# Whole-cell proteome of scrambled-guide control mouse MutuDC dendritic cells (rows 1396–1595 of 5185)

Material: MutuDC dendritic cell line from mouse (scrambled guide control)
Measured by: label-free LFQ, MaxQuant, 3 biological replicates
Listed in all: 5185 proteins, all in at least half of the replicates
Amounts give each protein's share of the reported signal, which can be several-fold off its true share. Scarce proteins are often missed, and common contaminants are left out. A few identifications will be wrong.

Rank	Gene name	Protein name	Amount (ppm)
1396	Nrp1	Neuropilin-1	80
1397	Hells	Lymphocyte-specific helicase	79
1398	Acad9	Complex I assembly factor ACAD9, mitochondrial	79
1399	Rbm17	Splicing factor 45	79
1400	Hmgcl	Hydroxymethylglutaryl-CoA lyase, mitochondrial	79
1401	Mms19	MMS19 nucleotide excision repair protein homolog	79
1402	Mtap	S-methyl-5'-thioadenosine phosphorylase	79
1403	Pkn1	Serine/threonine-protein kinase N1	79
1404	Dpy30	Protein dpy-30 homolog	79
1405	Gtf2i	General transcription factor II-I	79
1406	Swap70	Switch-associated protein 70	79
1407	Vps36	Vacuolar protein-sorting-associated protein 36	79
1408	Mrto4	mRNA turnover protein 4 homolog	78
1409	Srpra	Signal recognition particle receptor subunit alpha	78
1410	Pola1	DNA polymerase alpha catalytic subunit	78
1411	Pgp	Glycerol-3-phosphate phosphatase	78
1412	Acsl4	Long-chain-fatty-acid--CoA ligase 4	78
1413	Oxsr1	Serine/threonine-protein kinase OSR1	78
1414	Ppp1cc	Serine/threonine-protein phosphatase PP1-gamma catalytic subunit	78
1415	Tes	Testin	78
1416	Myo18a	Unconventional myosin-XVIIIa	78
1417	Ik	Protein Red	78
1418	Pin1	Peptidyl-prolyl cis-trans isomerase NIMA-interacting 1	78
1419	Atp6v1h	V-type proton ATPase subunit H	78
1420	Gatad2b	Transcriptional repressor p66-beta	77
1421	Eef1e1	Eukaryotic translation elongation factor 1 epsilon-1	77
1422	Card11	Caspase recruitment domain-containing protein 11	77
1423	Dock11	Dedicator of cytokinesis protein 11	77
1424	Zc3h18	Zinc finger CCCH domain-containing protein 18	77
1425	Rab21	Ras-related protein Rab-21	77
1426	Pdhb	Pyruvate dehydrogenase E1 component subunit beta, mitochondrial	77
1427	Pmpcb	Mitochondrial-processing peptidase subunit beta	77
1428	Ndufs2	NADH dehydrogenase [ubiquinone] iron-sulfur protein 2, mitochondrial	77
1429	Gatd3	Glutamine amidotransferase-like class 1 domain-containing protein 3, mitochondrial	77
1430	Pcnp	PEST proteolytic signal-containing nuclear protein	77
1431	Clasp1	CLIP-associating protein 1	77
1432	Hk3	Hexokinase-3	77
1433	Lnpep	Leucyl-cystinyl aminopeptidase	77
1434	Rexo2	Oligoribonuclease, mitochondrial	76
1435	Ccdc50	Coiled-coil domain-containing protein 50	76
1436	Luc7l3	Luc7-like protein 3	76
1437	Drg1	Developmentally-regulated GTP-binding protein 1	76
1438	Gak	Cyclin-G-associated kinase	76
1439	Ctps1	CTP synthase 1	76
1440	Hsd17b10	3-hydroxyacyl-CoA dehydrogenase type-2	76
1441	Pepd	Xaa-Pro dipeptidase	76
1442	Pold1	DNA polymerase delta catalytic subunit	75
1443	Skic8	Superkiller complex protein 8	75
1444	Nfkb2	Nuclear factor NF-kappa-B p100 subunit	75
1445	Hnrnph2	Heterogeneous nuclear ribonucleoprotein H2	75
1446	Ero1a	ERO1-like protein alpha	75
1447	Pde1b	Dual specificity calcium/calmodulin-dependent 3',5'-cyclic nucleotide phosphodiesterase 1B	75
1448	Sf3b6	Splicing factor 3B subunit 6	75
1449	Sh3gl1	Endophilin-A2	75
1450	Ptpn11	Tyrosine-protein phosphatase non-receptor type 11	75
1451	Cul4b	Cullin-4B	75
1452	Unc45a	Protein unc-45 homolog A	75
1453	Gmppb	Mannose-1-phosphate guanylyltransferase catalytic subunit beta	74
1454	Atp6v1c1	V-type proton ATPase subunit C 1	74
1455	Map2k1	Dual specificity mitogen-activated protein kinase kinase 1	74
1456	Cyp2s1	Cytochrome P450 2S1	74
1457	Epb41l2	Band 4.1-like protein 2	74
1458	Ndufv2	NADH dehydrogenase [ubiquinone] flavoprotein 2, mitochondrial	74
1459	Hypk	Huntingtin-interacting protein K	74
1460	Cenpv	Centromere protein V	74
1461	Nudt5	ADP-sugar pyrophosphatase	74
1462	Dync1li2	Cytoplasmic dynein 1 light intermediate chain 2	74
1463	Acot2	Acyl-coenzyme A thioesterase 2, mitochondrial	74
1464	Gfus	GDP-L-fucose synthase	73
1465	Ifi35	Interferon-induced 35 kDa protein homolog	73
1466	Cep170	Centrosomal protein of 170 kDa	73
1467	Ncstn	Nicastrin	73
1468	Gnpda1	Glucosamine-6-phosphate deaminase 1	73
1469	Gtpbp1	GTP-binding protein 1	73
1470	Rpl37	Large ribosomal subunit protein eL37	73
1471	Cdk11b	Cyclin-dependent kinase 11B	73
1472	Ftsj3	pre-rRNA 2'-O-ribose RNA methyltransferase FTSJ3	73
1473	Rps6ka1	Ribosomal protein S6 kinase alpha-1	73
1474	Aldh3a2	Aldehyde dehydrogenase family 3 member A2	73
1475	Preb	Guanine nucleotide-exchange factor SEC12	73
1476	Safb2	Scaffold attachment factor B2	72
1477	Diaph1	Protein diaphanous homolog 1	72
1478	Rae1	mRNA export factor	72
1479	Cisd1	CDGSH iron-sulfur domain-containing protein 1	72
1480	Sumo1	Small ubiquitin-related modifier 1	72
1481	Tfip11	Tuftelin-interacting protein 11	72
1482	Stx12	Syntaxin-12	72
1483	Sf3a2	Splicing factor 3A subunit 2	72
1484	Lipe	Hormone-sensitive lipase	72
1485	Naa10	N-alpha-acetyltransferase 10	72
1486	Brix1	Ribosome biogenesis protein BRX1 homolog	72
1487	Ppp6c	Serine/threonine-protein phosphatase 6 catalytic subunit	72
1488	Rad21	Double-strand-break repair protein rad21 homolog	72
1489	Aurkb	Aurora kinase B	72
1490	Mapk14	Mitogen-activated protein kinase 14	72
1491	Tm9sf4	Transmembrane 9 superfamily member 4	71
1492	Pes1	Pescadillo homolog	71
1493	Ugp2	UTP--glucose-1-phosphate uridylyltransferase	71
1494	Ppp1r12a	Protein phosphatase 1 regulatory subunit 12A	71
1495	Ahctf1	Protein ELYS	71
1496	Wdr5	WD repeat-containing protein 5	71
1497	Myo6	Unconventional myosin-VI	70
1498	Kras	GTPase KRas	70
1499	Celf1	CUGBP Elav-like family member 1	70
1500	Ap3m1	AP-3 complex subunit mu-1	70
1501	Eea1	Early endosome antigen 1	70
1502	Gfm1	Elongation factor G, mitochondrial	70
1503	Szt2	KICSTOR complex protein SZT2	70
1504	Fth1	Ferritin heavy chain	70
1505	Ermp1	Endoplasmic reticulum metallopeptidase 1	70
1506	Gba1	Lysosomal acid glucosylceramidase	70
1507	Rbm15	RNA-binding protein 15	69
1508	Vav3	Guanine nucleotide exchange factor VAV3	69
1509	Ist1	IST1 homolog	69
1510	Glo1	Lactoylglutathione lyase	69
1511	Ncf4	Neutrophil cytosol factor 4	69
1512	Cd48	CD48 antigen	69
1513	Kdm1a	Lysine-specific histone demethylase 1A	69
1514	Ddx3y	ATP-dependent RNA helicase DDX3Y	69
1515	Tomm40	Mitochondrial import receptor subunit TOM40 homolog	69
1516	Fkbp5	Peptidyl-prolyl cis-trans isomerase FKBP5	69
1517	Blvrb	Flavin reductase (NADPH)	69
1518	Akt1	RAC-alpha serine/threonine-protein kinase	69
1519	Map4k1	Mitogen-activated protein kinase kinase kinase kinase 1	69
1520	Eif2b1	Translation initiation factor eIF2B subunit alpha	68
1521	Ube4b	Ubiquitin conjugation factor E4 B	68
1522	Wdr12	Ribosome biogenesis protein WDR12	68
1523	Eed	Polycomb protein EED	68
1524	Gid8	Glucose-induced degradation protein 8 homolog	68
1525	Lcp2	Lymphocyte cytosolic protein 2	68
1526	Atrx	Transcriptional regulator ATRX	68
1527	Rbm22	Pre-mRNA-splicing factor RBM22	68
1528	Ap2a1	AP-2 complex subunit alpha-1	68
1529	Eif1ax	Eukaryotic translation initiation factor 1A, X-chromosomal	68
1530	Myo1f	Unconventional myosin-If	68
1531	Pak1ip1	p21-activated protein kinase-interacting protein 1	68
1532	Eif2b2	Translation initiation factor eIF2B subunit beta	68
1533	Vamp3	Vesicle-associated membrane protein 3	68
1534	Srprb	Signal recognition particle receptor subunit beta	68
1535	Pdcd6	Programmed cell death protein 6	68
1536	Mob1b/Mob1a	MOB kinase activator 1B	68
1537	Pbrm1	Protein polybromo-1	68
1538	Spcs3	Signal peptidase complex subunit 3	68
1539	Dynlt1	Dynein light chain Tctex-type 1	67
1540	Rnf20	E3 ubiquitin-protein ligase BRE1A	67
1541	Marcksl1	MARCKS-related protein	67
1542	Cast	Calpastatin	67
1543	Shc1	SHC-transforming protein 1	67
1544	Was	Actin nucleation-promoting factor WAS	67
1545	Tnfaip8l2	Tumor necrosis factor alpha-induced protein 8-like protein 2	67
1546	Elp1	Elongator complex protein 1	67
1547	Ddx47	Probable ATP-dependent RNA helicase DDX47	67
1548	Ube2m	NEDD8-conjugating enzyme Ubc12	67
1549	Gtf2b	Transcription initiation factor IIB	67
1550	Arid1a	AT-rich interactive domain-containing protein 1A	67
1551	Lsm8	U6 snRNA-associated Sm-like protein LSm8	67
1552	Rnps1	RNA-binding protein with serine-rich domain 1	67
1553	Aqr	RNA helicase aquarius	67
1554	Ndufs6	NADH dehydrogenase [ubiquinone] iron-sulfur protein 6, mitochondrial	67
1555	Cd44	CD44 antigen	67
1556	Ubr5	E3 ubiquitin-protein ligase UBR5	67
1557	Psmb6	Proteasome subunit beta type-6	66
1558	Ctnnbl1	Beta-catenin-like protein 1	66
1559	Exosc10	Exosome complex component 10	66
1560	Ppp4r2	Serine/threonine-protein phosphatase 4 regulatory subunit 2	66
1561	Atad2	ATPase family AAA domain-containing protein 2	66
1562	Fcrla	Fc receptor-like A	66
1563	Ralb	Ras-related protein Ral-B	66
1564	Galnt7	N-acetylgalactosaminyltransferase 7	66
1565	Ndufa9	NADH dehydrogenase [ubiquinone] 1 alpha subcomplex subunit 9, mitochondrial	66
1566	Cd81	CD81 antigen	66
1567	Arl1	ADP-ribosylation factor-like protein 1	66
1568	Brox	BRO1 domain-containing protein BROX	66
1569	Ddx27	Probable ATP-dependent RNA helicase DDX27	66
1570	Acap1	Arf-GAP with coiled-coil, ANK repeat and PH domain-containing protein 1	66
1571	Zc3h11a	Zinc finger CCCH domain-containing protein 11A	66
1572	Nae1	NEDD8-activating enzyme E1 regulatory subunit	66
1573	Chmp5	Charged multivesicular body protein 5	66
1574	Drg2	Developmentally-regulated GTP-binding protein 2	66
1575	Bud31	Protein BUD31 homolog	66
1576	Fkbp15	FK506-binding protein 15	66
1577	Morc3	MORC family CW-type zinc finger protein 3	65
1578	Calu	Calumenin	65
1579	Rnf213	E3 ubiquitin-protein ligase RNF213	65
1580	Mospd2	Motile sperm domain-containing protein 2	65
1581	Mapk3	Mitogen-activated protein kinase 3	65
1582	Eci1	Enoyl-CoA delta isomerase 1, mitochondrial	65
1583	Nubp2	Cytosolic Fe-S cluster assembly factor NUBP2	65
1584	Rfc1	Replication factor C subunit 1	65
1585	Seh1l	Nucleoporin SEH1	65
1586	Bax	Apoptosis regulator BAX	64
1587	Bop1	Ribosome biogenesis protein BOP1	64
1588	Pip4k2a	Phosphatidylinositol 5-phosphate 4-kinase type-2 alpha	64
1589	Ssu72	RNA polymerase II subunit A C-terminal domain phosphatase SSU72	64
1590	Ankrd44	Serine/threonine-protein phosphatase 6 regulatory ankyrin repeat subunit B	64
1591	Ppp1r18	Phostensin	64
1592	Nifk	MKI67 FHA domain-interacting nucleolar phosphoprotein	64
1593	Cert1	Ceramide transfer protein	63
1594	Pura	Transcriptional activator protein Pur-alpha	63
1595	Chuk	Inhibitor of nuclear factor kappa-B kinase subunit alpha	63